## Aldh3a2, Aldehyde dehydrogenase family 3 member A2 in Rattus norvegicus

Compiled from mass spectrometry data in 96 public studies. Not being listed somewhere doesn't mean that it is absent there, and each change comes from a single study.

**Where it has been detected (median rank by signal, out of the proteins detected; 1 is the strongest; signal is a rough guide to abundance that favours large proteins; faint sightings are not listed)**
primary hepatocytes  rank 69 of 2200 (1 study)
liver  rank 150 of 3300 (13 studies, middle half 140 to 200)
liver microtissues  rank 92 of 880 (1 study)
intestinal fluid  rank 110 of 480 (1 study)
R28 cells  rank 350 of 4200 (1 study)
prostate  rank 430 of 3900 (1 study)
INS-1E cells  rank 560 of 6300 (2 studies, 360 to 770)
trigeminal ganglion  rank 500 of 4800 (1 study)
cultured neuronal cells  rank 770 of 6300 (1 study)
neurointermediate lobe of pituitary  rank 860 of 7400 (2 studies, 540 to 1200)
left atrium  rank 820 of 5600 (1 study)
right atrium  rank 840 of 5700 (1 study)
glomerulus  rank 920 of 6200 (1 study)
cardiomyocyte-neuron co-culture  rank 610 of 2500 (1 study)
cerebellar white matter  rank 860 of 4900 (1 study)
PC12 cells  rank 750 of 3600 (1 study)
right ventricle  rank 930 of 5300 (1 study)
NR8383 cells  rank 810 of 3700 (2 studies, 610 to 1000)
cerebellum molecular layer  rank 970 of 5100 (1 study)
oligodendrocyte precursor cells  rank 790 of 3400 (1 study)
left ventricle  rank 1000 of 5400 (1 study)
lung  rank 980 of 5100 (3 studies, 880 to 1200)
colon  rank 650 of 1800 (1 study)
NR8383 macrophages  rank 560 of 1300 (1 study)
spinal cord  rank 1200 of 5500 (4 studies, 580 to 2600)
INS-1 832/13 cells  rank 920 of 3200 (1 study)
cardiac fibroblasts  rank 850 of 2800 (1 study)
thymus  rank 1000 of 3800 (1 study)
cardiomyocytes  rank 1000 of 3500 (4 studies, 660 to 1800)
INS-1 cells  rank 1300 of 5000 (1 study)
frontal cortex  rank 1400 of 5800 (2 studies, 1100 to 1600)
nucleus accumbens  rank 1500 of 5900 (2 studies, 1300 to 1700)
bone marrow mesenchymal stromal cells  rank 1700 of 7300 (1 study)
heart  rank 1300 of 4200 (9 studies, middle half 1100 to 1400)
astrocytes  rank 1300 of 3700 (1 study)
atrial cardiomyocytes  rank 1400 of 4400 (1 study)
kidney  rank 1300 of 4000 (6 studies, 1300 to 1900)
cochlea  rank 960 of 2000 (1 study)
submandibular gland  rank 1500 of 4700 (1 study)
cortical neurons  rank 1500 of 4700 (1 study)
testis  rank 1200 of 3000 (4 studies, 1000 to 1600)
kidney tubules  rank 1700 of 5900 (1 study)
heart ventricle  rank 1100 of 2100 (1 study)
blood  rank 870 of 1400 (1 study)
brain  rank 1400 of 3300 (8 studies, middle half 1200 to 1500)
hippocampus  rank 1600 of 4600 (8 studies, middle half 1400 to 1800)
spleen  rank 1300 of 2600 (1 study)
ovary  rank 1200 of 2400 (1 study)
medial amygdala  rank 1700 of 4500 (1 study)
Sertoli cells  rank 1700 of 4400 (1 study)
skeletal muscle  rank 1600 of 3400 (1 study)
lateral septum  rank 1700 of 3800 (1 study)
medial prefrontal cortex  rank 1800 of 4500 (1 study)
neocortex  rank 1600 of 3300 (1 study)
heart left ventricle  rank 1600 of 3300 (4 studies, 790 to 1900)
spermatids  rank 1800 of 4200 (1 study)
primitive heart tube  rank 2300 of 7100 (1 study)
heart primordium  rank 2800 of 7200 (1 study)
spermatocytes  rank 2200 of 4300 (1 study)

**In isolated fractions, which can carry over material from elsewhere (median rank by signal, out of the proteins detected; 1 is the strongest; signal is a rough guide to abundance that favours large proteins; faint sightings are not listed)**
liver, microsomes  rank 75 of 5400 (1 study)
INS-1E cells, membranes  rank 490 of 9300 (1 study)
L6 myoblasts, membranes  rank 510 of 6200 (1 study)
brain, synaptic vesicles  rank 510 of 3200 (1 study)
cardiomyocytes, membranes and myofilaments  rank 370 of 1500 (1 study)
INS-1E cells, nucleus  rank 1300 of 9300 (1 study)
right ventricle, mitochondria  rank 720 of 2500 (1 study)
frontal cortex, synaptosomes  rank 1300 of 6700 (1 study)

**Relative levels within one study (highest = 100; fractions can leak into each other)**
liver 100, lung 7, brain 5, testis 5, down to skeletal muscle 2
lung 100, testis 73, kidney 68, skeletal muscle 44
liver 100, brain 12, testis 11, kidney 10
microvascular fragment spheroids 100, angiotumoroids 99, tumor cell spheroids 50
fractions of INS-1E cells: membranes 100, whole 63, nucleus 46, cytoplasm 2

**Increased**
angiotumoroid (tumor cells plus microvascular fragments) vs tumor cell spheroid — angiotumoroids of primary rat breast tumor cells co-cultured with adipose-derived microvascular fragments in low-attachment culture vs spheroids of primary rat breast tumor cells grown in low-attachment culture — 1.8x (n=4)

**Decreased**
Rbm20 knockout vs wild type — ventricular heart tissue of 3-week-old rats — 1.6x (n=8)
VAMP7 knockout vs wild type — secreted proteins in the culture medium of rat PC12 cells — 5.9x (n=3)

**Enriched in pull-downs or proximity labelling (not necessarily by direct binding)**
UV crosslinking vs no UV, after pacSph labelling — streptavidin pull-downs of pacSph-labelled sphingolipid-protein complexes from Sgpl1-knockout rat Ins1E cells — 4.3x (n=4, technical repeats)
PDE2A2-mCherry pull-down vs mCherry alone — RFP-Trap pull-downs from neonatal rat ventricular myocytes — 100x (n=3)

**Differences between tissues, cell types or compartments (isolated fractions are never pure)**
synaptic vesicle fraction vs synaptosome fraction — Rattus norvegicus brain — 2.6x lower (n=3)
brain vs liver — Rattus norvegicus — 8x lower (n=3)
cytoplasm vs total lysate — Rattus norvegicus INS-1E cells — 42x lower (n=3)
kidney vs liver — Rattus norvegicus — 10x lower (n=3)
tubules vs glomeruli, after ex vivo perifusion — Rattus norvegicus — 2.6x lower (n=3)
liver vs brain — Rattus norvegicus — 18x higher (n=8, technical repeats)
skeletal muscle vs liver, both fresh frozen — Rattus norvegicus — 28x lower (n=4)
testis vs liver, both fresh frozen — Rattus norvegicus — 18x lower (n=4)
testis vs liver — Rattus norvegicus — 8.9x lower (n=3)